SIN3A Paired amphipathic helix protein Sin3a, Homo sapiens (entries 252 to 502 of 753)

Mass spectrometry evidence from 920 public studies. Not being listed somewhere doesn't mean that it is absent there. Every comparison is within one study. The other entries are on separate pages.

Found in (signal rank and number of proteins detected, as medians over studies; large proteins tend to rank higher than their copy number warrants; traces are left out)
* OE33 cells — no. 1700 of 4600 (2 studies, 1300 to 2200)
* A2780 cells — no. 2200 of 7300 (3 studies, 1700 to 2800)
* brainstem organoids — no. 1400 of 3000 (1 study)
* enteroids — no. 2000 of 6300 (1 study)
* OPM-2 cells — no. 2300 of 8100 (1 study)
* SW480 cells — no. 2100 of 6900 (7 studies, 1400 to 4200)
* B-ALL cells — no. 1100 of 1800 (1 study)
* SK-MEL-2 cells — no. 2100 of 6600 (1 study)
* ACH-3P cells — no. 1300 of 2600 (1 study)
* ventricular zone — no. 1300 of 2600 (1 study)
* THP-1 cells — no. 1900 of 5100 (15 studies, middle half 1600 to 2300)
* induced regulatory T cells — no. 1500 of 3500 (1 study)
* cortical organoids — no. 1800 of 4900 (4 studies, 1300 to 2300)
* HK-2 cells (Homo sapiens with Severe acute respiratory syndrome coronavirus 2) — no. 1700 of 4300 (1 study)
* HEK293T cells (Homo sapiens with Severe acute respiratory syndrome coronavirus 2) — no. 1900 of 5200 (1 study)
* stem cell-derived cardiomyocyte aggregates — no. 1600 of 4000 (1 study)
* telencephalic organoids — no. 2000 of 5900 (1 study)
* MOLM-13 cells — no. 1800 of 4800 (4 studies, 1500 to 2900)
* HPAF-II cells — no. 1900 of 4900 (1 study)
* fibroblasts (Homo sapiens with Human betaherpesvirus 5) — no. 2200 of 6900 (1 study)
* Ishikawa cells — no. 1900 of 5400 (2 studies, 1400 to 2500)
* A549-ACE2 cells — no. 2000 of 5700 (3 studies, 1300 to 3000)
* induced neurons — no. 2200 of 6700 (4 studies, 1000 to 2500)
* Huh7 cells — no. 2300 of 7300 (10 studies, middle half 1300 to 2500)
* SW1990 cells — no. 2200 of 7000 (1 study)
* A549-ACE2 cells (Homo sapiens with Severe acute respiratory syndrome coronavirus 2) — no. 2000 of 5700 (3 studies, 1400 to 3000)
* skin mast cells — no. 1400 of 2900 (1 study)
* iPSC-derived astrocytes (Homo sapiens with JC polyomavirus) — no. 2300 of 7600 (1 study)
* Calu-3 cells — no. 2300 of 7400 (2 studies, 1100 to 3600)
* KM12SM cells — no. 2200 of 6700 (1 study)
* leukemic stem/progenitor cells — no. 2400 of 7800 (1 study)
* WM239A cells — no. 2300 of 7200 (1 study)
* CuFi-5 cells — no. 1600 of 3700 (1 study)
* PSN1 cells — no. 2600 of 8900 (1 study)
* SiHa cells (Homo sapiens with Human papillomavirus type 16) — no. 1700 of 3900 (1 study)
* MRC-5 cells — no. 1900 of 4700 (2 studies, 1400 to 2300)
* A549 cells (Homo sapiens with Influenza B virus) — no. 2000 of 5300 (1 study)
* bladder cancer cell lines — no. 1900 of 4900 (1 study)
* prostate cancer organoids — no. 2300 of 7100 (1 study)
* kidney tubular epithelial cells — no. 2600 of 9200 (1 study)
* pluripotent stem cells — no. 2100 of 5600 (1 study)
* 451Lu cells — no. 1700 of 4000 (1 study)
* SW620 cells — no. 2200 of 6700 (4 studies, 1600 to 2700)
* LP-1 cells — no. 2500 of 8100 (1 study)
* iPSC-derived cardiomyocytes — no. 2200 of 6200 (5 studies, 1900 to 3800)
* KCNR cells — no. 2600 of 8700 (1 study)
* colorectal cancer organoids — no. 2200 of 6300 (2 studies, 1100 to 3400)
* LM3 cells — no. 2000 of 5300 (1 study)
* Huh1 cells — no. 2100 of 5900 (2 studies, 930 to 3400)
* T-REx-293 cells — no. 2400 of 7100 (2 studies, 1600 to 3100)
* skin-derived mast cells — no. 1800 of 4100 (1 study)
* ovarian tumor — no. 2400 of 7300 (3 studies, 1900 to 2900)
* CHME3 cells — no. 1700 of 3800 (1 study)
* KM12C cells — no. 2300 of 6800 (1 study)
* luminal progenitor cells — no. 2100 of 5800 (1 study)
* pericytes — no. 2300 of 6500 (1 study)
* midbrain organoids — no. 2200 of 6300 (1 study)
* P12-ICHIKAWA cells — no. 1600 of 3300 (1 study)
* NLF cells — no. 1700 of 3600 (1 study)
* SKOV3-IP1 cells — no. 2300 of 6300 (1 study)
* T cells — no. 1900 of 4400 (5 studies, 1100 to 2000)
* melanoma — no. 2500 of 7400 (2 studies, 1700 to 3200)
* MAST109 cells — no. 2700 of 8700 (1 study)
* ChiPS4 cells — no. 1800 of 3900 (1 study)
* lung adenocarcinoma cells — no. 2400 of 7100 (2 studies, 770 to 4100)
* HD-MB03 cells — no. 1900 of 4300 (2 studies, 1200 to 2600)
* mesenchymal stem cells — no. 2400 of 6900 (2 studies, 1400 to 3300)
* RD cells — no. 2500 of 7700 (2 studies, 1700 to 3300)
* glioma stem cells — no. 2400 of 7000 (3 studies, 990 to 3000)
* adipose tissue mast cells — no. 1600 of 3000 (1 study)
* cortical plate — no. 1500 of 2600 (1 study)
* HUVEC — no. 2700 of 8500 (3 studies, 2400 to 4400)
* pericytes (Homo sapiens with Human immunodeficiency virus 1 with Severe acute respiratory syndrome coronavirus 2) — no. 2300 of 6500 (1 study)
* PC-3 cells — no. 2400 of 6600 (8 studies, middle half 1900 to 3200)
* MV4-11 cells — no. 2300 of 6300 (6 studies, 1700 to 2900)
* SW1463 cells — no. 2700 of 8600 (1 study)
* brain endothelial cells — no. 2700 of 8500 (1 study)
* UM-UC-3 cells — no. 2100 of 5200 (1 study)
* peripheral blood leukocytes — no. 1900 of 4100 (1 study)
* MNT-1 cells — no. 2200 of 5800 (2 studies, 1100 to 3400)
* Mast97 cells — no. 2800 of 8700 (1 study)
* HPB-ALL cells — no. 1700 of 3200 (1 study)
* astrocytes (Homo sapiens with Human immunodeficiency virus 1 with Severe acute respiratory syndrome coronavirus 2) — no. 2200 of 5600 (1 study)
* K562 cells — no. 2300 of 6100 (21 studies, middle half 1800 to 2800)
* THP-1 cells (Homo sapiens with Semliki Forest virus) — no. 2100 of 4900 (1 study)
* pluripotent stem cell-derived neurons — no. 1900 of 4100 (1 study)
* pelvis — no. 2200 of 5400 (1 study)
* trophoblast stem cells — no. 2100 of 5200 (2 studies, 1400 to 2800)
* pericytes (Homo sapiens with Severe acute respiratory syndrome coronavirus 2) — no. 2400 of 6500 (1 study)
* iPSC-derived cortical neurons — no. 2200 of 5500 (2 studies, 2100 to 2300)
* DLD-1 cells — no. 2000 of 4600 (7 studies, 1200 to 3000)
* EA.hy926 cells — no. 2600 of 7900 (2 studies, 2400 to 2900)
* LOUCY cells — no. 1800 of 3600 (1 study)
* HepAD38 cells — no. 2000 of 4400 (1 study)
* MRC-5 cells (Homo sapiens with Simian adenovirus Y25 with Severe acute respiratory syndrome coronavirus 2) — no. 2300 of 5900 (1 study)
* activated CD4+ T cells — no. 1800 of 3400 (1 study)
* HMy2.C1R cells — no. 2600 of 7700 (1 study)
* metastatic pancreatic ductal adenocarcinoma tumor — no. 2500 of 7000 (1 study)
* H4 cells — no. 2200 of 5100 (1 study)
* astrocytes (Homo sapiens with Severe acute respiratory syndrome coronavirus 2) — no. 2300 of 5600 (1 study)
* OCI cells — no. 1600 of 2900 (1 study)
* skeletal muscle fibers — no. 1500 of 2400 (1 study)
* epithelial cells — no. 1600 of 2900 (1 study)
* Hs 578T cells — no. 2300 of 5600 (2 studies, 1900 to 2600)
* prostate tumor orthograft (Homo sapiens with Mus musculus) — no. 1700 of 3000 (1 study)
* HBLAK cells — no. 1500 of 2400 (1 study)
* DAOY cells — no. 2500 of 7000 (1 study)
* HPNE cells — no. 2100 of 4900 (1 study)
* mammary epithelial and breast cancer cell lines — no. 2000 of 4300 (1 study)
* LNCaP cells — no. 2400 of 6100 (6 studies, 1300 to 3200)
* IMR-32 cells — no. 1700 of 3200 (1 study)
* kidney organoids — no. 1900 of 3800 (2 studies, 1600 to 2200)
* monocytes — no. 1900 of 3900 (1 study)
* ALL-SIL cells — no. 1800 of 3300 (1 study)
* SUP-T1 cells — no. 1700 of 3100 (1 study)
* iPSC-derived midbrain progenitor cells — no. 2500 of 6700 (1 study)
* THP-1 macrophages — no. 2300 of 5500 (6 studies, 980 to 3800)
* PEER cells — no. 1800 of 3400 (1 study)
* tumor pericytes — no. 2300 of 5600 (1 study)
* cerebral organoids — no. 2400 of 6100 (7 studies, 1300 to 3600)
* induced hepatocytes — no. 2400 of 5900 (1 study)
* CD8+ T cell clones — no. 1700 of 2800 (1 study)
* HFFF2 cells (Homo sapiens with Human betaherpesvirus 5) — no. 2600 of 6800 (1 study)
* brain microvascular endothelial cells — no. 2500 of 6300 (2 studies, 2100 to 2800)
* pancreatic cancer cells — no. 2500 of 6300 (3 studies, 990 to 2700)
* CCRF-CEM cells — no. 1900 of 3600 (1 study)
* brain organoids (Homo sapiens with Oropouche virus) — no. 2300 of 5200 (1 study)
* pancreatic stellate cells — no. 2000 of 4200 (1 study)
* astrocytes — no. 2000 of 4000 (2 studies, 1600 to 2400)
* RMG-1 cells — no. 1600 of 2500 (1 study)
* urothelial tumoroids — no. 2000 of 3800 (1 study)
* KARPAS-45 cells — no. 1800 of 3400 (1 study)
* ovarian carcinoma — no. 2100 of 4400 (1 study)
* U251 cells — no. 2600 of 6600 (2 studies, 2600 to 2700)
* aortic endothelial cells — no. 3000 of 8600 (1 study)
* low-grade serous ovarian carcinoma cell lines — no. 2400 of 5500 (1 study)
* spleen — no. 1800 of 3200 (1 study)
* liver sinusoidal endothelial cells — no. 2700 of 6800 (1 study)
* skull bone marrow — no. 2100 of 4300 (1 study)
* iPSC-derived myoblasts — no. 2500 of 5700 (1 study)
* HCC1937 cells — no. 2100 of 4100 (1 study)
* HEK293A cells — no. 2200 of 4400 (1 study)
* LS174T cells — no. 2200 of 4700 (2 studies, 2100 to 2300)
* lung endothelial cells — no. 3000 of 8500 (1 study)
* MDA-MB-415 cells — no. 2100 of 4000 (1 study)
* SaOS-2 cells — no. 2700 of 7000 (1 study)
* MOLT-16 cells — no. 1900 of 3400 (1 study)
* H441 cells — no. 2900 of 7600 (3 studies, 1500 to 3000)
* iPSC-derived dopaminergic neurons — no. 3100 of 8800 (1 study)
* HepG2 cells — no. 2600 of 6400 (18 studies, middle half 1700 to 3400)
* MM.1S cells — no. 2500 of 5600 (8 studies, middle half 1600 to 2900)
* iPSC-derived microglia — no. 2700 of 6700 (2 studies, 1800 to 3700)
* vertebra bone marrow — no. 2400 of 5400 (1 study)
* tonsil — no. 2300 of 5000 (1 study)
* intestinal epithelial cell monolayers — no. 2500 of 5500 (1 study)
* granulosa cells — no. 2400 of 5200 (2 studies, 2200 to 2600)
* Expi293F cells — no. 1900 of 3400 (1 study)
* OVCAR-3 cells — no. 3100 of 8700 (2 studies, 2700 to 3500)
* SK-MEL-239 cells — no. 2300 of 4700 (1 study)
* MCF10A cells — no. 2800 of 7200 (5 studies, 900 to 4000)
* lung tumor — no. 2700 of 6600 (3 studies, 2200 to 3300)
* AMO-1 cells — no. 2400 of 5300 (1 study)
* Panc-1 cells — no. 2700 of 6600 (5 studies, 1500 to 3000)
* kidney endothelial cells — no. 3100 of 8500 (1 study)
* HT-29 cells — no. 2900 of 7500 (5 studies, 870 to 3500)
* RERF-LC-KJ cells — no. 1900 of 3300 (1 study)
* DKFZ-BT40 cells — no. 2500 of 5600 (1 study)
* EBC-1 cells — no. 2800 of 7100 (1 study)
* DU145 cells — no. 2700 of 6200 (2 studies, 2100 to 3200)
* small airway — no. 1700 of 2600 (1 study)
* colon cancer cells — no. 2700 of 6100 (1 study)
* urothelial tumor cells — no. 2100 of 3700 (1 study)
* pelvis bone marrow — no. 2600 of 5500 (1 study)
* A1847 cells — no. 2300 of 4400 (1 study)
* head and neck squamous cell carcinoma tumor — no. 3300 of 9200 (1 study)
* skull — no. 2500 of 5100 (1 study)
* PEO1 cells — no. 2800 of 6300 (1 study)
* breast tumor — no. 2400 of 4700 (4 studies, 1800 to 3000)
* LPS141 cells — no. 2800 of 6600 (1 study)
* diffuse intrinsic pontine glioma cells — no. 1800 of 2600 (1 study)
* 2102Ep cells — no. 2000 of 3200 (1 study)
* liver endothelial cells — no. 3200 of 8400 (1 study)
* H460 cells — no. 2400 of 4800 (2 studies, 1900 to 2900)
* hTERT RPE-1 cells — no. 3100 of 7800 (2 studies, 1700 to 4500)
* neural stem cell spheroids — no. 1800 of 2600 (1 study)
* bone marrow plasma cells — no. 2500 of 4900 (2 studies, 2400 to 2600)
* cancer-associated fibroblasts — no. 2900 of 6700 (2 studies, 2300 to 3500)
* cardiac endothelial cells — no. 3200 of 8400 (1 study)
* vertebra — no. 2700 of 5700 (1 study)
* differentiated neural progenitor cells — no. 2700 of 5900 (1 study)
* pancreatic tumor — no. 3200 of 8200 (2 studies, 3000 to 3400)
* pancreatic cancer cell lines — no. 2100 of 3500 (1 study)
* heart — no. 1900 of 2800 (1 study)
* SK-OV-3 cells — no. 2500 of 4900 (2 studies, 1800 to 3200)
* hepatic progenitor cells — no. 2100 of 3400 (1 study)
* OV231 cells — no. 3000 of 7200 (1 study)
* iPSC-derived astrocytes — no. 3000 of 6800 (4 studies, 2500 to 4400)
* iPSC-derived midbrain dopaminergic neurons — no. 3000 of 6800 (2 studies, 2300 to 3600)
* pancreas — no. 2900 of 6300 (2 studies, 2400 to 3300)
* UPMD2 cells — no. 2000 of 3200 (1 study)
* CD4+ CAR-T cells — no. 2600 of 5100 (1 study)
* urinary bladder — no. 2400 of 4600 (1 study)
* HFFF2 cells — no. 3000 of 6700 (1 study)
* neutrophils — no. 2000 of 3100 (4 studies, 1600 to 2500)
* intermediate monocytes — no. 2300 of 4100 (1 study)
* MO3.13 cells — no. 2000 of 3200 (1 study)
* MUTZ-3 cells — no. 2300 of 4200 (1 study)
* BE(2)-C cells — no. 3100 of 7400 (1 study)
* NCI-H292 cells — no. 2800 of 6000 (1 study)
* kidney tubulointerstitium — no. 3000 of 6800 (1 study)
* neuroblastoma cells — no. 2300 of 3800 (1 study)
* glioblastoma stem cells — no. 2200 of 3400 (1 study)
* HCT-15 cells — no. 2800 of 5900 (2 studies, 2400 to 3200)
* HSB-2 cells — no. 2100 of 3300 (1 study)
* 143B cells — no. 2500 of 4500 (1 study)
* lung — no. 2800 of 5800 (5 studies, 2000 to 3400)
* low-density neutrophils — no. 2100 of 3200 (1 study)
* IGROV1 cells — no. 2700 of 5200 (1 study)
* Purkinje cells — no. 2200 of 3400 (1 study)
* blastocyst — no. 2800 of 5800 (1 study)
* exocrine pancreas parenchyma — no. 2900 of 5900 (1 study)
* ileum — no. 2200 of 3500 (1 study)
* LUHMES cells — no. 2600 of 4700 (2 studies, 2200 to 2900)
* pancreatic tumor epithelium — no. 2100 of 3200 (1 study)
* CaOV3 cells — no. 2700 of 5000 (1 study)
* breast — no. 3100 of 6600 (2 studies, 1600 to 4600)
* AC16 cells — no. 3000 of 6500 (2 studies, 2600 to 3500)
* colon mucosa — no. 2700 of 4900 (1 study)
* hepatocytes — no. 2800 of 5200 (1 study)
* articular chondrocytes — no. 3300 of 7200 (1 study)
* ABC-1 cells — no. 2200 of 3300 (1 study)
* SW48 cells — no. 2200 of 3400 (1 study)
* SeAx cells — no. 2300 of 3500 (1 study)
* honeycomb cyst airway — no. 2300 of 3500 (1 study)
* blood neutrophils — no. 2500 of 4100 (5 studies, 1800 to 2800)
* BT40 cells — no. 2600 of 4600 (1 study)
* H1299 cells — no. 3400 of 7500 (2 studies, 3300 to 3500)
* MelJuSo cells — no. 2800 of 5000 (2 studies, 1800 to 3700)
* MEG-01 cells — no. 3300 of 7300 (2 studies, 3000 to 3700)
* HEL cells — no. 2900 of 5500 (1 study)
* OKF6/TERT1 cells — no. 2500 of 4100 (1 study)
* SW480 and SW620 cells — no. 2400 of 3700 (1 study)
* BeWo b30 cells — no. 2500 of 4000 (1 study)
* OMM2.5 cells — no. 2300 of 3400 (1 study)
* HSC-6 cells — no. 2200 of 3200 (1 study)
* Huh7 xenograft tumor (Homo sapiens with Mus musculus) — no. 2600 of 4400 (1 study)
* DKFZ-BT66 cells — no. 3000 of 5700 (1 study)
* exocrine pancreas — no. 3000 of 5800 (2 studies, 2700 to 3200)
* patient-derived glioblastoma cells — no. 2500 of 4100 (1 study)
* colorectal adenoma — no. 2800 of 5200 (2 studies, 2700 to 3000)
* dermal fibroblasts — no. 3000 of 5900 (3 studies, 3000 to 4000)